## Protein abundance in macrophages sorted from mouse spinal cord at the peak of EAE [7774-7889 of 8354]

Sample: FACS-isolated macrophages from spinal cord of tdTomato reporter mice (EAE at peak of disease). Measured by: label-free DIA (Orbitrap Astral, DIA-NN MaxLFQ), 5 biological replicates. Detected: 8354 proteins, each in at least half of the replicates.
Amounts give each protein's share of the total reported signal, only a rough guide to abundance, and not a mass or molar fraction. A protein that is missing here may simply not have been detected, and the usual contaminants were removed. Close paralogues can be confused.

gene,protein name,abundance (ppm),seen in
Jade3,Protein Jade-3,0.23,5/5
Cdk18,Cyclin-dependent kinase 18,0.23,4/5
Ssna1,Microtubule nucleation factor SSNA1,0.23,4/5
Fbp1,"Fructose-1,6-bisphosphatase 1",0.23,5/5
Cox10,"Protoheme IX farnesyltransferase, mitochondrial",0.23,5/5
Gpatch2l,G patch domain-containing protein 2-like,0.23,5/5
Spata6,Spermatogenesis-associated protein 6,0.23,3/5
Wdr62,WD repeat-containing protein 62,0.23,5/5
Dgkh,Diacylglycerol kinase eta,0.23,5/5
Adrb2,Beta-2 adrenergic receptor,0.23,4/5
Ugt1a6,UDP-glucuronosyltransferase 1A6,0.23,5/5
Mical3,[F-actin]-monooxygenase MICAL3,0.23,5/5
Farp2,"FERM, ARHGEF and pleckstrin domain-containing protein 2",0.22,5/5
Ifnar1,Interferon alpha/beta receptor 1,0.22,5/5
Cul7,Cullin-7,0.22,3/5
Hmgcr,3-hydroxy-3-methylglutaryl-coenzyme A reductase,0.22,5/5
Slc67a1,Solute carrier family 22 member 18,0.22,5/5
Galnt11,Polypeptide N-acetylgalactosaminyltransferase 11,0.22,3/5
Tmem59,Transmembrane protein 59,0.22,5/5
Thap4,Peroxynitrite isomerase THAP4,0.22,4/5
Nipa1,Magnesium transporter NIPA1,0.22,5/5
Tepsin,AP-4 complex accessory subunit Tepsin,0.22,5/5
Trpm4,Transient receptor potential cation channel subfamily M member 4,0.22,5/5
Fkbp7,Peptidyl-prolyl cis-trans isomerase FKBP7,0.22,3/5
Zfand3,AN1-type zinc finger protein 3,0.22,4/5
Dusp11,RNA/RNP complex-1-interacting phosphatase,0.22,5/5
Abhd17c,Alpha/beta hydrolase domain-containing protein 17C,0.22,3/5
Cnot4,CCR4-NOT transcription complex subunit 4,0.22,5/5
Usp42,Ubiquitin carboxyl-terminal hydrolase 42,0.21,5/5
Knop1,Lysine-rich nucleolar protein 1,0.21,5/5
Rad51c,DNA repair protein RAD51 homolog 3,0.21,3/5
Srxn1,Sulfiredoxin-1,0.21,3/5
Arap2,"Arf-GAP with Rho-GAP domain, ANK repeat and PH domain-containing protein 2",0.21,3/5
Rrn3,RNA polymerase I-specific transcription initiation factor RRN3,0.21,5/5
Mis12,Protein MIS12 homolog,0.21,4/5
Fbxl6,F-box/LRR-repeat protein 6,0.21,5/5
Ranbp6,Ran-binding protein 6,0.21,5/5
Ric8b,Chaperone Ric-8B,0.21,3/5
Mrm2,"rRNA methyltransferase 2, mitochondrial",0.21,4/5
Ca14,Carbonic anhydrase 14,0.21,5/5
Klhl7,Kelch-like protein 7,0.21,5/5
Pm20d1,N-fatty-acyl-amino acid synthase/hydrolase PM20D1,0.21,4/5
Ipp,Actin-binding protein IPP,0.21,4/5
Spint2,Kunitz-type protease inhibitor 2,0.21,3/5
Pex7,Peroxisomal targeting signal 2 receptor,0.21,3/5
Ier3,Radiation-inducible immediate-early gene IEX-1,0.21,4/5
Zfp36l1,mRNA decay activator protein ZFP36L1,0.21,4/5
Nrbf2,Nuclear receptor-binding factor 2,0.21,5/5
Ppm1k,Protein phosphatase Mn(2+)-dependent 1K,0.21,5/5
Gstm7,Glutathione S-transferase Mu 7,0.21,5/5
Tango6,Transport and Golgi organization protein 6 homolog,0.2,5/5
Trim59,Tripartite motif-containing protein 59,0.2,5/5
Entr1,Endosome-associated-trafficking regulator 1,0.2,4/5
Cul9,Cullin-9,0.2,5/5
Eapp,E2F-associated phosphoprotein,0.2,5/5
Tbrg1,Transforming growth factor beta regulator 1,0.2,4/5
Ccnyl1,Cyclin-Y-like protein 1,0.2,5/5
Haus2,HAUS augmin-like complex subunit 2,0.2,4/5
Zbtb18,Zinc finger and BTB domain-containing protein 18,0.2,4/5
Olfm1,Noelin,0.2,5/5
Cdc42ep2,Cdc42 effector protein 2,0.2,4/5
Scnm1,Sodium channel modifier 1,0.2,5/5
Spsb1,SPRY domain-containing SOCS box protein 1,0.2,5/5
Rbm12b1,RNA-binding protein 12B-A,0.2,4/5
Tmem71,Transmembrane protein 71,0.2,5/5
Zcchc9,Zinc finger CCHC domain-containing protein 9,0.2,5/5
Tmem120b,Transmembrane protein 120B,0.2,5/5
Cavin2,Caveolae-associated protein 2,0.2,3/5
Cysltr1,Cysteinyl leukotriene receptor 1,0.2,4/5
Grpel2,"GrpE protein homolog 2, mitochondrial",0.2,4/5
Havcr2,Hepatitis A virus cellular receptor 2 homolog,0.2,3/5
Tnfrsf21,Tumor necrosis factor receptor superfamily member 21,0.2,4/5
Inhba,Inhibin beta A chain,0.2,5/5
Sulf2,Extracellular sulfatase Sulf-2,0.2,4/5
Pomk,Protein O-mannose kinase,0.19,5/5
Pkig,cAMP-dependent protein kinase inhibitor gamma,0.19,5/5
Sorcs2,VPS10 domain-containing receptor SorCS2,0.19,5/5
Fam185a,Protein FAM185A,0.19,4/5
Siglec5,Sialic acid-binding Ig-like lectin 5,0.19,3/5
P01878,Ig alpha chain C region,0.19,3/5
Tmem242,Transmembrane protein 242,0.19,5/5
Ston2,Stonin-2,0.19,4/5
Mcf2l,Guanine nucleotide exchange factor DBS,0.19,5/5
Dagla,Diacylglycerol lipase-alpha,0.19,3/5
Usp11,Ubiquitin carboxyl-terminal hydrolase 11,0.19,5/5
P01750,Ig heavy chain V region 102,0.19,3/5
Kifc3,Kinesin-like protein KIFC3,0.19,5/5
Phlpp2,PH domain leucine-rich repeat-containing protein phosphatase 2,0.19,5/5
Amn1,Protein AMN1 homolog,0.19,5/5
Armc5,Armadillo repeat-containing protein 5,0.18,5/5
Cramp1,Protein cramped-like,0.18,5/5
Nr2f6,Nuclear receptor subfamily 2 group F member 6,0.18,5/5
Gnb1l,Guanine nucleotide-binding protein subunit beta-like protein 1,0.18,4/5
Cyth3,Cytohesin-3,0.18,5/5
Ppip5k1,Inositol hexakisphosphate and diphosphoinositol-pentakisphosphate kinase 1,0.18,5/5
Chac2,Putative glutathione-specific gamma-glutamylcyclotransferase 2,0.18,4/5
Glb1l,Beta-galactosidase-1-like protein,0.18,3/5
Atrn,Attractin,0.18,5/5
Klhdc3,Kelch domain-containing protein 3,0.18,5/5
Trim13,E3 ubiquitin-protein ligase TRIM13,0.18,5/5
Slc38a9,Neutral amino acid transporter 9,0.18,5/5
Lrrc7,Leucine-rich repeat-containing protein 7,0.18,3/5
Ammecr1,Nuclear protein AMMECR1,0.18,4/5
Dnajb2,DnaJ homolog subfamily B member 2,0.18,4/5
Tesk2,Dual specificity testis-specific protein kinase 2,0.18,5/5
Nopchap1,NOP protein chaperone 1,0.18,4/5
Ier5,Immediate early response gene 5 protein,0.18,4/5
Rusc1,AP-4 complex accessory subunit RUSC1,0.18,5/5
Mfap3,Microfibril-associated glycoprotein 3,0.18,4/5
Nbr1,Next to BRCA1 gene 1 protein,0.18,5/5
Med19,Mediator of RNA polymerase II transcription subunit 19,0.18,5/5
Tmem67,Meckelin,0.18,5/5
Pgm5,Phosphoglucomutase-like protein 5,0.18,4/5
Flt1,Vascular endothelial growth factor receptor 1,0.17,4/5
Tet3,Methylcytosine dioxygenase TET3,0.17,5/5
Slc41a1,Solute carrier family 41 member 1,0.17,5/5